GLTP (Glycolipid transfer protein) in Sus scrofa

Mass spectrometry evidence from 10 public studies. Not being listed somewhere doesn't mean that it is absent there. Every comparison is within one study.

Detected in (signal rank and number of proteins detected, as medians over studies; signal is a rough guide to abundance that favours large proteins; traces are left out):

stomach fundus — no. 200 of 2400 (1 study)
distal colon — no. 540 of 3200 (1 study)
caudate nucleus — no. 1200 of 5100 (1 study)
muscle satellite cells — no. 1500 of 2700 (1 study)
cerebral cortex — no. 2100 of 4600 (1 study)
pancreas — no. 2600 of 6500 (2 studies, 2600 to 2700)
pancreatic ductal organoids — no. 3800 of 8300 (1 study)
endometrium — no. 3300 of 5100 (1 study)
lung — no. 3600 of 6100 (1 study)
pituitary gland — no. 4000 of 6400 (1 study)

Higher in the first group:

6 months vs 0 months old, large-body Lijiang pigs [longissimus dorsi muscle of large-body Lijiang pigs]: 1.7× (n=3)